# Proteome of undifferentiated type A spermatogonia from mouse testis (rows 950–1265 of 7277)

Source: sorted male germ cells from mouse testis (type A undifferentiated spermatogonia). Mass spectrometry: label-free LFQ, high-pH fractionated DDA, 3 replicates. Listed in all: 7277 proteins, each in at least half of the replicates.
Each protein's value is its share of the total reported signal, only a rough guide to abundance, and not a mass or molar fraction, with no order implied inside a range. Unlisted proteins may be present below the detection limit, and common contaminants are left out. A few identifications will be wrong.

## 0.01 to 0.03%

| gene | protein id |
| --- | --- |
| Acad9 | Q8JZN5 |
| Acadl | P51174 |
| Acads | Q07417 |
| Acat2 | Q8CAY6 |
| Acsf2 | Q8VCW8 |
| Acsl3 | Q9CZW4 |
| Acy1 | Q99JW2 |
| Adk | P55264 |
| Ahctf1 | Q8CJF7 |
| Ahcyl2 | Q68FL4 |
| Aimp2 | Q8R010 |
| Akap8 | Q9DBR0 |
| Akr7a2 | Q8CG76 |
| Aldh16a1 | Q571I9 |
| Aldoc | P05063 |
| Anapc1 | P53995 |
| Ap1m1 | P35585 |
| Ap2m1 | P84091 |
| Aqr | Q8CFQ3 |
| Arf4 | P61750 |
| Arhgef1 | Q61210 |
| Arid1a | A2BH40 |
| Arpc3 | Q9JM76 |
| Asah1 | Q9WV54 |
| Asz1 | Q8VD46 |
| Atp5mg | Q9CPQ8 |
| Atp5pf | P97450 |
| Atp6v1e1 | P50518 |
| Atp6v1h | Q8BVE3 |
| Atxn10 | P28658 |
| Bacc1 | Q9DCT6 |
| Bag1 | Q60739 |
| Bcap31 | Q61335 |
| Bcas2 | Q9D287 |
| Bicd2 | Q921C5 |
| Bop1 | P97452 |
| Caprin2 | Q05A80 |
| Cars1 | Q9ER72 |
| Cbx5 | Q61686 |
| Ccar1 | Q8CH18 |
| Ccar2 | Q8VDP4 |
| Cd2ap | Q9JLQ0 |
| Cebpz | P53569 |
| Celf1 | P28659 |
| Cep55 | Q8BT07 |
| Chchd2 | Q9D1L0 |
| Chd1l | Q9CXF7 |
| Chmp4b | Q9D8B3 |
| Cisd1 | Q91WS0 |
| Cluh | Q5SW19 |
| Cndp2 | Q9D1A2 |
| Copg1 | Q9QZE5 |
| Copg2 | Q9QXK3 |
| Cops3 | O88543 |
| Cops5 | O35864 |
| Cops6 | O88545 |
| Coro1b | Q9WUM3 |
| Cotl1 | Q9CQI6 |
| Cpsf2 | O35218 |
| Cpsf3 | Q9QXK7 |
| Cpsf6 | Q6NVF9 |
| Cpt2 | P52825 |
| Crnkl1 | P63154 |
| Csk | P41241 |
| Csnk2b | P67871 |
| Cstf1 | Q99LC2 |
| Cstf2 | Q8BIQ5 |
| Cstf3 | Q99LI7 |
| Ctnnb1 | Q02248 |
| Cul2 | Q9D4H8 |
| Cul5 | Q9D5V5 |
| Cyb5b | Q9CQX2 |
| Cyrib | Q921M7 |
| Dazl | Q64368 |
| Dbnl | Q62418 |
| Dcaf1 | Q80TR8 |
| Dctn1 | O08788 |
| Ddx19a | Q61655 |
| Ddx20 | Q9JJY4 |
| Ddx39a | Q8VDW0 |
| Dek | Q7TNV0 |
| Dkc1 | Q9ESX5 |
| Dlst | Q9D2G2 |
| Dnajc7 | Q9QYI3 |
| Dnajc8 | Q6NZB0 |
| Dnm1l | Q8K1M6 |
| Dus3l | Q91XI1 |
| Eci1 | P42125 |
| Edc3 | Q8K2D3 |
| Eef1e1 | Q9D1M4 |
| Eif1b | Q9CXU9 |
| Eif2b2 | Q99LD9 |
| Eif2s2 | Q99L45 |
| Eif3j1/Eif3j2 | Q3UGC7 |
| Eif3m | Q99JX4 |
| Eif4b | Q8BGD9 |
| Eif4g2 | Q62448 |
| Eif4h | Q9WUK2 |
| Elp3 | Q9CZX0 |
| Emc8 | O70378 |
| Epb41l2 | O70318 |
| Ercc6l | Q8BHK9 |
| Ero1a | Q8R180 |
| Erp44 | Q9D1Q6 |
| Esf1 | Q3V1V3 |
| Etfb | Q9DCW4 |
| Fam162a | Q9D6U8 |
| Fam98b | Q80VD1 |
| Fkbp5 | Q64378 |
| Fth1 | P09528 |
| Ftl1 | P29391 |
| G6pdx | Q00612 |
| Gclc | P97494 |
| Get3 | O54984 |
| Glul | P15105 |
| Glyr1 | Q922P9 |
| Gmfb | Q9CQI3 |
| Gnl2 | Q99LH1 |
| Gnpda1 | O88958 |
| Golga2 | Q921M4 |
| Golga3 | P55937 |
| Golga5 | Q9QYE6 |
| Got1 | P05201 |
| Gpat2 | Q14DK4 |
| Gps1 | Q99LD4 |
| Gpx1 | P11352 |
| Grwd1 | Q810D6 |
| Gsn | P13020 |
| Gss | P51855 |
| Gstm5 | P48774 |
| Gsto1 | O09131 |
| Gtf2e1 | Q9D0D5 |
| Gtf2e2 | Q9D902 |
| H2az2/H2az1 | Q3THW5 |
| Hccs | P53702 |
| Hdgf | P51859 |
| Hectd1 | Q69ZR2 |
| Hmbs | P22907 |
| Hmgn2 | P09602 |
| Hnrnph2 | P70333 |
| Htatsf1 | Q8BGC0 |
| Ints1 | Q6P4S8 |
| Ints3 | Q7TPD0 |
| Ints4 | Q8CIM8 |
| Ipo9 | Q91YE6 |
| Itga6 | Q61739 |
| Ivns1abp | Q920Q8 |
| Jpt1 | P97825 |
| Jpt2 | Q6PGH2 |
| Kdm1a | Q6ZQ88 |
| Kdm3a | Q6PCM1 |
| Kif2a | P28740 |
| Kif2c | Q922S8 |
| Kif5b | Q61768 |
| Letm1 | Q9Z2I0 |
| Lima1 | Q9ERG0 |
| Lman2 | Q9DBH5 |
| Lrpap1 | P55302 |
| Lsm14b | Q8CGC4 |
| Lsm4 | Q9QXA5 |
| Lsm6 | P62313 |
| Lyar | Q08288 |
| Lypla2 | Q9WTL7 |
| Man2a1 | P27046 |
| Map1s | Q8C052 |
| Mcmbp | Q8R3C0 |
| Me1 | P06801 |
| Mphosph10 | Q810V0 |
| Mrpl12 | Q9DB15 |
| Mrto4 | Q9D0I8 |
| Mtap | Q9CQ65 |
| Mtor | Q9JLN9 |
| Mtpn | P62774 |
| Mtr | A6H5Y3 |
| Myo1b | P46735 |
| Naa50 | Q6PGB6 |
| Nae1 | Q8VBW6 |
| Naxe | Q8K4Z3 |
| Ncbp1 | Q3UYV9 |
| Ndufa10 | Q99LC3 |
| Ndufa8 | Q9DCJ5 |
| Ndufa9 | Q9DC69 |
| Ndufs2 | Q91WD5 |
| Ndufs6 | P52503 |
| Nit2 | Q9JHW2 |
| Nol6 | Q8R5K4 |
| Nolc1 | E9Q5C9 |
| Nop14 | Q8R3N1 |
| Npm3 | Q9CPP0 |
| Nrbp1 | Q99J45 |
| Nsf | P46460 |
| Nt5c2 | Q3V1L4 |
| Nudcd1 | Q6PIP5 |
| Nup160 | Q9Z0W3 |
| Nup54 | Q8BTS4 |
| Nxf1 | Q99JX7 |
| Oat | P29758 |
| Ociad1 | Q9CRD0 |
| Oga | Q9EQQ9 |
| Pabpn1 | Q8CCS6 |
| Pacs1 | Q8K212 |
| Pacsin2 | Q9WVE8 |
| Pbdc1 | Q9D0B6 |
| Pdcd4 | Q61823 |
| Pdhx | Q8BKZ9 |
| Pds5a | Q6A026 |
| Pfdn2 | O70591 |
| Pfdn6 | Q03958 |
| Pgls | Q9CQ60 |
| Pgrmc1 | O55022 |
| Pitpna | P53810 |
| Plcg2 | Q8CIH5 |
| Pmpca | Q9DC61 |
| Pogz | Q8BZH4 |
| Polr2e | Q80UW8 |
| Polr2h | Q923G2 |
| Por | P37040 |
| Ppfia2 | Q8BSS9 |
| Ppih | Q9D868 |
| Ppil1 | Q9D0W5 |
| Ppil2 | Q9D787 |
| Ppp6r3 | Q922D4 |
| Prmt7 | Q922X9 |
| Prps1 | Q9D7G0 |
| Prrc2a | Q7TSC1 |
| Psap | Q61207 |
| Psmd8 | Q9CX56 |
| Psmg1 | Q9JK23 |
| Psph | Q99LS3 |
| Ptk2 | P34152 |
| Ptpn23 | Q6PB44 |
| Pus7 | Q91VU7 |
| Rab14 | Q91V41 |
| Rab18 | P35293 |
| Rab2a | P53994 |
| Rac1 | P63001 |
| Rad21 | Q61550 |
| Ranbp3 | Q9CT10 |
| Rbm12 | Q8R4X3 |
| Relch | Q148V7 |
| Riox2 | Q8CD15 |
| Rnh1 | Q91VI7 |
| Rnps1 | Q99M28 |
| Rock2 | P70336 |
| Rpa2 | Q62193 |
| Rpl36 | P47964 |
| Rps29 | P62274 |
| Sap18 | O55128 |
| Scfd1 | Q8BRF7 |
| Scp2 | P32020 |
| Scrib | Q80U72 |
| Sec23b | Q9D662 |
| Septin7 | O55131 |
| Septin9 | Q80UG5 |
| Sf3b6 | P59708 |
| Sh3gl1 | Q62419 |
| Smpd4 | Q6ZPR5 |
| Snrpd1 | P62315 |
| Snx12 | O70493 |
| Snx2 | Q9CWK8 |
| Sod2 | P09671 |
| Srp68 | Q8BMA6 |
| Srprb | P47758 |
| Srrm1 | Q52KI8 |
| Stag1 | Q9D3E6 |
| Stat3 | P42227 |
| Stoml2 | Q99JB2 |
| Suclg1 | Q9WUM5 |
| Sugt1 | Q9CX34 |
| Supt6h | Q62383 |
| Sympk | Q80X82 |
| Syne2 | Q6ZWQ0 |
| Tbc1d15 | Q9CXF4 |
| Tbl1x | Q9QXE7 |
| Tbl3 | Q8C4J7 |
| Tdrd1 | Q99MV1 |
| Tecr | Q9CY27 |
| Tex10 | Q3URQ0 |
| Tfip11 | Q9ERA6 |
| Thumpd1 | Q99J36 |
| Timm13 | P62075 |
| Timm44 | O35857 |
| Tmsb10 | Q6ZWY8 |
| Tmsb4x | P20065 |
| Tpd52l2 | Q9CYZ2 |
| Tppp3 | Q9CRB6 |
| Trnt1 | Q8K1J6 |
| Trrap | Q80YV3 |
| Txlna | Q6PAM1 |
| Txndc12 | Q9CQU0 |
| Tyms | P07607 |
| Ubap2l | Q80X50 |
| Ubfd1 | Q78JW9 |
| Ubl4a | P21126 |
| Ubqln1 | Q8R317 |
| Ubr5 | Q80TP3 |
| Uchl5 | Q9WUP7 |
| Ugp2 | Q91ZJ5 |
| Uhrf1 | Q8VDF2 |
| Urb1 | Q571H0 |
| Usp19 | Q3UJD6 |
| Usp28 | Q5I043 |
| Usp34 | Q6ZQ93 |
| Vcpip1 | Q8CDG3 |
| Vps35 | Q9EQH3 |
| Vrk1 | Q80X41 |
| Wbp11 | Q923D5 |
| Wdr12 | Q9JJA4 |
| Wdr3 | Q8BHB4 |
| Wdr33 | Q8K4P0 |
| Wdr43 | Q6ZQL4 |
| Wnk1 | P83741 |
| Xpnpep1 | Q6P1B1 |
| Ylpm1 | Q9R0I7 |
| Znf622 | Q91VY9 |
| Znf638 | Q61464 |